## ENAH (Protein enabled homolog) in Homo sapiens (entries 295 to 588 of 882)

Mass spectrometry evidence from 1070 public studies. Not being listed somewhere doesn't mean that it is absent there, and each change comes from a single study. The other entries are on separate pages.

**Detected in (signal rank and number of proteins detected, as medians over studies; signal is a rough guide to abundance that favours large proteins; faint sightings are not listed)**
- skull: rank 1200 of 4200 (2 studies, 1100 to 1400)
- right atrium: rank 1400 of 5200 (2 studies, 1300 to 1500)
- RCC4 cells: rank 1500 of 6300 (1 study)
- patient-derived tumoroids: rank 1600 of 6600 (1 study)
- dermal microvascular endothelial cells: rank 1600 of 6700 (2 studies, 1000 to 2100)
- hTERT-BJ-5ta fibroblasts: rank 930 of 2300 (1 study)
- T47D cells: rank 1300 of 4300 (8 studies, middle half 880 to 2200)
- pancreatic duct-like organoids: rank 1400 of 5200 (2 studies, 1100 to 1600)
- pluripotent stem cells: rank 1500 of 5600 (1 study)
- limbal epithelial stem cells: rank 1200 of 4100 (1 study)
- WI-38 cells: rank 980 of 2500 (1 study)
- brainstem: rank 1200 of 4000 (1 study)
- LS180 cells: rank 2000 of 11000 (1 study)
- TIG-3 cells: rank 1600 of 6700 (1 study)
- A375R cells: rank 1500 of 5600 (1 study)
- CA1 region of hippocampus: rank 1400 of 5300 (1 study)
- MO3.13 cells: rank 880 of 2000 (3 studies, 210 to 960)
- ventricular zone: rank 1000 of 2600 (1 study)
- H1944 cells: rank 1000 of 2700 (1 study)
- left atrium: rank 1400 of 5300 (1 study)
- lung: rank 1100 of 3200 (10 studies, middle half 940 to 1200)
- NCI-H838 cells: rank 1100 of 3100 (1 study)
- MCF10A cells: rank 1300 of 4500 (10 studies, middle half 1100 to 1600)
- SKOV3-IP1 cells: rank 1600 of 6300 (1 study)
- RPTEC/TERT1 cells: rank 1300 of 4000 (1 study)
- low-grade serous ovarian carcinoma cell lines: rank 1500 of 5500 (1 study)
- menstrual blood-derived mesenchymal stem cells: rank 720 of 1300 (1 study)
- coronary artery endothelial cells: rank 1400 of 4700 (3 studies, 760 to 1500)
- 22Rv1 cells: rank 1500 of 5100 (8 studies, middle half 950 to 1600)
- urinary bladder: rank 1400 of 4600 (1 study)
- astrocytes: rank 1300 of 4000 (3 studies, 750 to 1500)
- SQ20B cells: rank 1200 of 3200 (1 study)
- SNU-423 cells: rank 1700 of 6600 (1 study)
- Calu-3 cells (Homo sapiens with Severe acute respiratory syndrome coronavirus 2): rank 1800 of 7400 (3 studies, 1500 to 2100)
- infrarenal aorta: rank 1000 of 2300 (1 study)
- femoral artery: rank 1200 of 3600 (1 study)
- LS174T cells: rank 1400 of 4700 (2 studies, 1400 to 1500)
- fibroblasts (Homo sapiens with Human betaherpesvirus 5): rank 1700 of 6900 (1 study)
- A431 cells: rank 1600 of 6200 (4 studies, 1400 to 2800)
- esophagus: rank 1600 of 5800 (3 studies, 1300 to 2000)
- skin fibroblasts: rank 1300 of 3900 (8 studies, middle half 1100 to 1600)
- KM12L4a cells: rank 1600 of 5600 (1 study)
- epidermis of skin equivalent: rank 1300 of 3700 (1 study)
- colon organoids: rank 1800 of 7500 (1 study)
- SK-MEL-2 cells: rank 1700 of 6600 (1 study)
- fibroblastic foci: rank 1100 of 2700 (1 study)
- gingival fibroblasts (Homo sapiens with Human alphaherpesvirus 1): rank 1500 of 5200 (1 study)
- NCI-H2030 cells: rank 1600 of 5600 (2 studies, 1500 to 1700)
- MelJuSo cells: rank 1500 of 5000 (2 studies, 1400 to 1600)
- cancer cell lines: rank 1800 of 6900 (2 studies, 1300 to 2300)
- pancreatic neuroendocrine neoplasm: rank 1800 of 7000 (1 study)
- cortical plate: rank 1100 of 2600 (1 study)
- SK-MEL-147 cells: rank 1900 of 8000 (1 study)
- HCT116 cells: rank 1600 of 5400 (31 studies, middle half 1300 to 2100)
- MCF7 and T47D cells: rank 1800 of 7400 (1 study)
- HEL cells: rank 1600 of 5500 (1 study)
- breast: rank 1700 of 6600 (2 studies, 1300 to 2200)
- MIA PaCa-2 cells: rank 1600 of 5600 (10 studies, middle half 1100 to 1900)
- pancreatic stellate cells: rank 1100 of 2800 (2 studies, 500 to 1800)
- meibomian gland carcinoma cells: rank 1300 of 3800 (1 study)
- H1792 cells: rank 1200 of 2900 (1 study)
- hippocampus: rank 1400 of 4200 (3 studies, 1200 to 1900)
- testicular peritubular cells: rank 1100 of 2600 (2 studies, 590 to 1600)
- colon: rank 1500 of 4600 (4 studies, 790 to 2200)
- Caki-1 cells: rank 910 of 1700 (2 studies, 300 to 1500)
- RPE1 cells: rank 1500 of 4600 (3 studies, 1100 to 2100)
- Panc-1 cells: rank 1700 of 5900 (7 studies, 820 to 2500)
- lung tumor: rank 1500 of 4700 (5 studies, 1100 to 3500)
- HFF-1 cells (Homo sapiens with Human betaherpesvirus 5): rank 1600 of 5100 (1 study)
- Huh7 cells (Homo sapiens with Poliovirus): rank 940 of 1800 (1 study)
- skeletal muscle myotubes: rank 1300 of 3400 (2 studies, 920 to 1700)
- prostate: rank 1500 of 4700 (2 studies, 960 to 2100)
- ovarian carcinoma: rank 1500 of 4400 (1 study)
- pheochromocytoma cells: rank 1300 of 3600 (1 study)
- PSN1 cells: rank 2100 of 8900 (1 study)
- vertebra: rank 1700 of 5700 (1 study)
- LPS141 cells: rank 1800 of 6600 (1 study)
- pancreatic tumor: rank 1600 of 5100 (4 studies, 1500 to 1700)
- keratinocytes: rank 1500 of 4200 (5 studies, 250 to 2300)
- melanoma tumor: rank 1200 of 2700 (1 study)
- PANC-1 and stellate cell co-culture: rank 1100 of 2200 (1 study)
- bone marrow mesenchymal stem cells: rank 1700 of 5500 (2 studies, 1000 to 2400)
- CaOV3 cells: rank 1600 of 5000 (1 study)
- Huh7 cells (Homo sapiens with Zika virus): rank 970 of 1800 (1 study)
- diffuse intrinsic pontine glioma cells: rank 1200 of 2600 (1 study)
- tumor interstitial fluid: rank 1100 of 2200 (1 study)
- HPNE cells: rank 1600 of 4900 (1 study)
- OKF6/TERT1 cells: rank 1500 of 4100 (1 study)
- WM-266-4 cells: rank 1100 of 2500 (1 study)
- HBEC3-KT cells: rank 1600 of 4600 (1 study)
- A549-ACE2 cells (Homo sapiens with Severe acute respiratory syndrome-related coronavirus): rank 1700 of 5700 (1 study)
- HCT-15 cells: rank 1800 of 5900 (2 studies, 950 to 2600)
- Caco-2 cells (Homo sapiens with Severe acute respiratory syndrome coronavirus 2): rank 1700 of 5100 (4 studies, 1300 to 2500)
- GAMG cells: rank 1900 of 7000 (2 studies, 1300 to 2500)
- OE33 cells: rank 1600 of 4600 (2 studies, 1200 to 1900)
- SW48 cells: rank 1400 of 3400 (1 study)
- cultured adipocytes: rank 1800 of 6000 (1 study)
- prefrontal cortex: rank 2200 of 8500 (1 study)
- JSQ-3 cells: rank 1300 of 3300 (1 study)
- alveolar type 2 epithelial cells: rank 1200 of 2600 (1 study)
- Calu-3 cells: rank 2000 of 7400 (2 studies, 2000 to 2100)
- skin organoid epidermis: rank 2000 of 7100 (1 study)
- aortic valve: rank 1500 of 3800 (1 study)
- bladder cancer cell lines: rank 1700 of 4900 (1 study)
- RD cells (Homo sapiens with Enterovirus A71): rank 1200 of 2600 (1 study)
- SCC61 cells: rank 1400 of 3300 (1 study)
- interventricular septum: rank 1800 of 5400 (1 study)
- LM2 cells: rank 2100 of 7400 (1 study)
- low-grade serous ovarian cancer cells: rank 1400 of 3400 (1 study)
- H441 cells: rank 2100 of 7700 (2 studies, 1900 to 2400)
- cholangiocytes: rank 2100 of 7500 (1 study)
- exocrine pancreas parenchyma: rank 1200 of 2500 (1 study)
- MKL-1 cells (Homo sapiens with Merkel cell polyomavirus): rank 1500 of 3900 (1 study)
- H4 neuroglioma cells: rank 1400 of 3500 (1 study)
- NCH82 cells: rank 1200 of 2600 (1 study)
- olfactory bulb: rank 1300 of 3000 (2 studies, 1100 to 1600)
- glioblastoma tumor: rank 1400 of 3100 (1 study)
- cortical neurons: rank 1100 of 2200 (1 study)
- N/TERT keratinocytes: rank 1700 of 4700 (1 study)
- white matter: rank 1800 of 5200 (2 studies, 1700 to 1800)
- Caco-2 cells: rank 1700 of 4900 (6 studies, 930 to 2500)
- iPSC-derived retinal pigment epithelium: rank 2200 of 7600 (1 study)
- LNCaP cells: rank 1800 of 5000 (8 studies, middle half 1300 to 2100)
- SF188 cells: rank 1300 of 2800 (1 study)
- Ishikawa cells: rank 1800 of 5400 (2 studies, 1700 to 1900)
- heart left ventricle: rank 2100 of 6800 (2 studies, 1300 to 2800)
- perirhinal cortex: rank 1800 of 4900 (1 study)
- breast tumor: rank 1700 of 4400 (6 studies, 890 to 1800)
- A549 cells (Homo sapiens with Influenza A virus): rank 2100 of 7100 (4 studies, 1000 to 2500)
- entorhinal cortex: rank 1800 of 4800 (1 study)
- carotid atherosclerotic plaque: rank 1700 of 4400 (1 study)
- hCMEC/D3 cells: rank 1900 of 5500 (2 studies, 1700 to 2100)
- WPMY-1 cells: rank 1400 of 3100 (1 study)
- A673 cells: rank 2000 of 5900 (2 studies, 1500 to 2400)
- HPAF-II cells: rank 1800 of 4900 (1 study)
- WaGa cells (Homo sapiens with Merkel cell polyomavirus): rank 1700 of 4200 (1 study)
- colorectal cancer organoids: rank 2000 of 6300 (2 studies, 1200 to 2900)
- pleura: rank 1900 of 5500 (1 study)
- UM-UC-3 cells: rank 1900 of 5200 (1 study)
- teratoma: rank 1500 of 3400 (1 study)
- Tig120 fibroblasts: rank 1500 of 3500 (1 study)
- endothelial colony forming cells: rank 2400 of 8300 (1 study)
- ES-2 cells: rank 1800 of 4800 (1 study)
- MNT-1 cells: rank 2000 of 5800 (2 studies, 910 to 3100)
- MDA-MB-415 cells: rank 1700 of 4000 (1 study)
- nasal epithelium ALI culture: rank 1700 of 4300 (1 study)
- HLE-B3 cells: rank 1800 of 4600 (1 study)
- N/TERT-1 keratinocytes: rank 2200 of 6900 (1 study)
- HT-29 cells: rank 2300 of 7100 (6 studies, 1300 to 2700)
- 2102Ep cells: rank 1500 of 3200 (1 study)
- myotubes: rank 1300 of 2500 (3 studies, 1300 to 1400)
- skin: rank 1600 of 3700 (7 studies, 860 to 2300)
- MDA-MB-231 cells: rank 2000 of 5700 (20 studies, middle half 1300 to 2700)
- left ventricle myocardium: rank 1400 of 2800 (1 study)
- oral squamous cell carcinoma: rank 1800 of 4600 (1 study)
- Capan-2 cells: rank 1600 of 3700 (2 studies, 1600 to 1700)
- nasal epithelium ALI culture (Homo sapiens with Severe acute respiratory syndrome coronavirus 2): rank 1800 of 4300 (1 study)
- mitral valve: rank 1500 of 3000 (1 study)
- left ventricle: rank 1900 of 5000 (5 studies, 1800 to 2900)
- kidney organoids: rank 1700 of 3800 (2 studies, 1600 to 1800)
- AGS cells: rank 2000 of 5300 (3 studies, 1100 to 2500)
- stratum corneum: rank 1600 of 3500 (1 study)
- A431/CCKBR cells: rank 1600 of 3500 (1 study)
- exocrine pancreas: rank 2100 of 5800 (2 studies)
- BJ fibroblasts: rank 1400 of 2500 (1 study)
- NALM-6 cells: rank 2500 of 8100 (1 study)
- pancreatic tumor stroma: rank 1200 of 1900 (1 study)
- UPMD2 cells: rank 1600 of 3200 (1 study)
- SGBS preadipocytes: rank 1400 of 2600 (1 study)
- intrahepatic cholangiocarcinoma cell lines: rank 1500 of 2700 (1 study)
- DKFZ-BT40 cells: rank 2100 of 5600 (1 study)
- H1299 cells: rank 2500 of 7500 (2 studies, 2100 to 2800)
- HFFF-TERT fibroblasts (Homo sapiens with human cytomegalovirus): rank 2200 of 5800 (1 study)
- SW1463 cells: rank 2600 of 8600 (1 study)
- cardiac organoids: rank 2100 of 5200 (2 studies, 1600 to 2500)
- muscle-tendon tissue: rank 1600 of 3000 (1 study)
- SW1710 cells: rank 1400 of 2500 (1 study)
- occipital artery: rank 1900 of 4200 (1 study)
- Huh7 cells (Homo sapiens with Dengue virus): rank 1200 of 1800 (1 study)
- MCF-7 cells: rank 2300 of 6400 (21 studies, middle half 1700 to 2600)
- pancreas: rank 2300 of 6300 (2 studies)
- endothelial cells: rank 1900 of 4300 (1 study)
- LM3 cells: rank 2100 of 5300 (1 study)
- SK-MEL-239 cells: rank 2000 of 4700 (1 study)
- liver spheroids: rank 2200 of 5900 (1 study)
- melanoma: rank 2500 of 7300 (3 studies, 590 to 2700)
- PeTa cells: rank 1800 of 3700 (1 study)
- LP-1 cells: rank 2600 of 8100 (1 study)
- 451Lu cells: rank 1800 of 4000 (1 study)
- retinal pigment epithelium: rank 2500 of 7100 (1 study)
- brain microvascular endothelial cells: rank 2100 of 4900 (5 studies, 1800 to 4100)
- cerebral cortex: rank 2200 of 5600 (3 studies, 2200 to 2600)
- iPSC-derived endothelial cells: rank 2400 of 6700 (1 study)
- adrenal medulla: rank 1500 of 2400 (1 study)
- trophectoderm stem cells: rank 1600 of 3000 (1 study)
- BLM cells: rank 2600 of 7700 (1 study)
- giant cell tumor of bone cells: rank 2500 of 7000 (1 study)
- gastric cancer cell lines: rank 2600 of 7500 (1 study)
- HepG2 cells: rank 2300 of 6000 (20 studies, middle half 1900 to 3100)
- SK-BR-3 cells: rank 2300 of 5600 (3 studies, 680 to 3400)
- SEM cells: rank 2700 of 8100 (1 study)
- HepAD38 cells: rank 2000 of 4400 (1 study)
- DLD-1 cells: rank 2000 of 4200 (8 studies, middle half 1600 to 2600)
- HPAC cells: rank 2000 of 4300 (2 studies, 1200 to 2700)
- temporal artery: rank 2000 of 4200 (1 study)
- trigeminal ganglion: rank 1500 of 2300 (1 study)
- dorsolateral prefrontal cortex: rank 1600 of 2800 (1 study)
- left atrial appendage: rank 1400 of 2200 (1 study)
- motor cortex: rank 1700 of 3000 (1 study)
- skeletal muscle fibers: rank 1500 of 2400 (1 study)
- liver sinusoidal endothelial cells: rank 2600 of 6800 (1 study)
- naive pluripotent stem cells: rank 2100 of 4300 (1 study)
- NCI-H660 cells: rank 3100 of 9500 (1 study)
- HFE145 cells: rank 1600 of 2400 (1 study)
- NCI-H1568 cells: rank 2700 of 7200 (1 study)
- HGEK-16 gingival keratinocytes (Homo sapiens with Aggregatibacter aphrophilus with Aggregatibacter actinomycetemcomitans): rank 1900 of 3300 (1 study)
- HK-2 cells: rank 2200 of 4600 (2 studies, 1300 to 3000)
- HGEK-16 gingival keratinocytes (Homo sapiens with Aggregatibacter actinomycetemcomitans): rank 1900 of 3300 (1 study)
- UMRC-2 cells: rank 1600 of 2400 (1 study)
- proximal tubular epithelial cells: rank 2600 of 6400 (1 study)
- subcutaneous adipose tissue: rank 2300 of 4800 (2 studies, 1900 to 2600)
- BT40 cells: rank 2200 of 4600 (1 study)
- breast cell lines: rank 1600 of 2300 (1 study)
- 143B cells: rank 2200 of 4500 (1 study)
- CFPAC-1 cells: rank 1600 of 2300 (1 study)
- PL45 cells: rank 1600 of 2500 (1 study)
- SCC-25 cells: rank 1900 of 3300 (1 study)
- internal thoracic artery endothelial cells: rank 1800 of 3000 (1 study)
- SU.86.86 cells: rank 3000 of 7900 (1 study)
- medulla oblongata: rank 1800 of 2900 (1 study)
- SW480 and SW620 cells: rank 2000 of 3700 (1 study)
- RKO cells: rank 2800 of 7100 (4 studies, 1200 to 4700)
- OV231 cells: rank 2900 of 7200 (1 study)
- HGEK-16 gingival keratinocytes (Homo sapiens with Aggregatibacter aphrophilus): rank 1900 of 3300 (1 study)
- HGEK-16 gingival keratinocytes: rank 1900 of 3100 (1 study)
- SW480 cells: rank 2800 of 6900 (5 studies, 1400 to 3900)
- frontal cortex: rank 2100 of 3900 (4 studies, 1700 to 2500)
- K562 cells: rank 3100 of 8100 (5 studies, 1300 to 5700)
- dermal lymphatic endothelial cells: rank 2400 of 4600 (1 study)
- HMC3 cells: rank 3100 of 8100 (2 studies, 2600 to 3600)
- cytotrophoblast progenitor cells: rank 1900 of 2900 (1 study)
- cerebellum: rank 2100 of 3700 (3 studies, 1700 to 2700)
- adrenal gland: rank 2900 of 6900 (2 studies, 2400 to 3500)
- kidney tubulointerstitium: rank 2900 of 6800 (1 study)
- 3D bone model: rank 2100 of 3300 (1 study)
- right atrial appendage: rank 2300 of 3900 (1 study)
- VL-17A cells: rank 2800 of 6100 (1 study)
- myocardium: rank 1900 of 2800 (1 study)
- colorectal tumor: rank 2600 of 5100 (4 studies, 2100 to 3800)
- SW1990 cells: rank 3000 of 7000 (1 study)
- AsPC-1 cells: rank 2600 of 5300 (2 studies, 2200 to 3100)
- KBM-7 cells: rank 3200 of 7500 (1 study)
- UPMM2 cells: rank 2000 of 3000 (1 study)
- soleus muscle: rank 2800 of 5800 (1 study)
- pancreatic islets: rank 2500 of 4700 (3 studies, 1200 to 3200)
- parietal cortex: rank 2200 of 3700 (1 study)
- 2-cell embryo: rank 2900 of 6100 (1 study)
- H460 cells: rank 2500 of 4800 (2 studies, 820 to 4200)
- hippocampal graft (Homo sapiens with Mus musculus): rank 3200 of 7600 (1 study)
- GP2d cells: rank 2900 of 6200 (1 study)
- kidney cortex: rank 2900 of 6200 (1 study)
- liver metastasis: rank 3100 of 7000 (1 study)
- LN-229 cells: rank 2000 of 2900 (1 study)
- honeycomb cyst airway: rank 2200 of 3500 (1 study)
- umbilical vein endothelial cells: rank 2800 of 5600 (4 studies, 1600 to 3400)
- OPM-2 cells: rank 3300 of 8100 (1 study)
- T-ALL cells: rank 3200 of 7500 (1 study)
- KM12 cells: rank 2800 of 5500 (2 studies, 2700 to 2900)
- pancreatic tumor epithelium: rank 2200 of 3200 (1 study)
- THP-1 macrophages: rank 2900 of 5500 (3 studies, 1800 to 3600)
- EBC-1 cells: rank 2700 of 5000 (2 studies, 1800 to 3600)
- colon goblet cells: rank 3200 of 6800 (1 study)
- NCI-H292 cells: rank 3000 of 6000 (1 study)
- UPMM3 cells: rank 2200 of 3200 (1 study)
- MEG-01 cells: rank 3400 of 7300 (2 studies, 3200 to 3500)
- HEL92.1.7 cells: rank 3000 of 5800 (1 study)
- high-grade glioma: rank 2700 of 4600 (1 study)
- enteroids: rank 3200 of 6300 (1 study)
- nasal mucosa: rank 2500 of 4000 (1 study)
- iPSC-derived cardioids: rank 2700 of 4600 (1 study)
- RH36 cells: rank 2600 of 4300 (1 study)
- craniopharyngioma: rank 2400 of 3600 (1 study)
- heart: rank 2700 of 4300 (2 studies)
- U937 cells: rank 3500 of 7300 (1 study)
- jejunal mucosa: rank 3300 of 6400 (1 study)
- dentate gyrus: rank 2900 of 4900 (1 study)
- NCI-H929 cells: rank 3900 of 8500 (1 study)
- blastocyst: rank 3200 of 5800 (1 study)
- colon mucosa: rank 2700 of 4200 (3 studies, 2000 to 3100)
- thyroid gland: rank 2700 of 4100 (2 studies, 2500 to 2900)
- anterior lens capsule: rank 3100 of 5500 (1 study)
- Panc 10.05 cells: rank 3100 of 5500 (1 study)
- jejunal enteroids: rank 3500 of 6700 (1 study)
- HT-1080 cells: rank 3500 of 6600 (2 studies, 2800 to 4300)